== THR1 (Homoserine kinase) in Saccharomyces cerevisiae ==

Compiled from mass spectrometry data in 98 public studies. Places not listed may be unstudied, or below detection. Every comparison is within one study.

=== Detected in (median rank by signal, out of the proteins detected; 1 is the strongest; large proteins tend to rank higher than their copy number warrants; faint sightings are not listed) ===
- cultured cells [rank 460 of 2800 (92 studies, middle half 360 to 650)]
- colonies [rank 680 of 2500 (1 study)]
- meiotic cells [rank 890 of 2600 (1 study)]

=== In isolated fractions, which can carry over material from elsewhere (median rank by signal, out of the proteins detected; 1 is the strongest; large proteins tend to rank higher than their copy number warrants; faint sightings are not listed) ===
- cultured cells, cytosol [rank 300 of 2600 (1 study)]
- cultured cells, soluble fraction [rank 310 of 2200 (4 studies, 240 to 410)]
- cultured cells, nucleus [rank 580 of 3300 (1 study)]
- cultured cells, insoluble fraction [rank 630 of 2800 (1 study)]
- cultured cells, mitochondria [rank 990 of 4100 (1 study)]
- cultured cells, 24,000 g pellet [rank 950 of 3400 (1 study)]
- cultured cells, 12,000 g pellet [rank 980 of 3600 (1 study)]
- cultured cells, 3,000 g pellet [rank 1100 of 3900 (1 study)]

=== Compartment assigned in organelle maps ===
- cytosol [yeast cells]

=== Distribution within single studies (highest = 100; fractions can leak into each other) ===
- fractions of cultured cells: whole 100, crude membranes 11, ER membranes, Rtn1 immunoisolation 6, carbonate-washed membranes 5
- fractions of cultured cells: cytosol 100, 3,000 g pellet 23, 1,000 g pellet 23, 24,000 g pellet 19, down to 78,000 g pellet 6

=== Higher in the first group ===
- Hsf1 depletion with Msn2/Msn4 deletion vs wild type, at 37 °C for 60 min, in Saccharomyces cerevisiae cells: 1.8x (n=3)
- desiccated and rehydrated soluble fraction vs total lysate, in clarified lysate of Saccharomyces cerevisiae BY4742 cells from log-phase culture: 2.9x (n=3)

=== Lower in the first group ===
- 0.45 mM H2O2 (15 min) vs untreated, monosome fraction, in sucrose gradient fractions of formaldehyde-crosslinked cytoplasmic extracts from Saccharomyces cerevisiae BY4741 cells: 1.7x (n=4)
- prior heat shock vs no heat shock, 1 h glucose starvation, in haploid Saccharomyces cerevisiae cells grown in SCD medium: 1.6x (n=4)